# Mus musculus Mmgt2 (Membrane magnesium transporter 2)

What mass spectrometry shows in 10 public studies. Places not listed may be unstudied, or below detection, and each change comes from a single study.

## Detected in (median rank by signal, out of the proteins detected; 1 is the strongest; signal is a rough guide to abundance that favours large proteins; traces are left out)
immortalized bone marrow-derived macrophages | #2500 of 5100 (1 study)
J774A.1 cells | #2900 of 5900 (1 study)
testis | #4000 of 8600 (1 study)
IMG microglial cells | #4500 of 7300 (1 study)
cultured microglia | #4500 of 7000 (1 study)
embryonic fibroblasts | #6000 of 8800 (1 study)
hepatoma cells | #5900 of 8600 (1 study)

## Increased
primary CD4+ T cells from mice transduced with an empty vector; CD3/CD28 activation for 48 h vs non-stimulated, empty vector: 3-fold (n=4)
CD8+ T cells from wild-type mice; CD3/CD28 stimulation for 48 h vs not stimulated, Foxk1 knockout: 3.8-fold (n=4)

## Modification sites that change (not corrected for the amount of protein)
S115 phosphorylation (Q8R3L0): ULK1/ULK2 double knockout mouse embryonic fibroblasts; human ULK1 re-expression vs vector control, both starved in HBSS: 6.1-fold higher (n=5)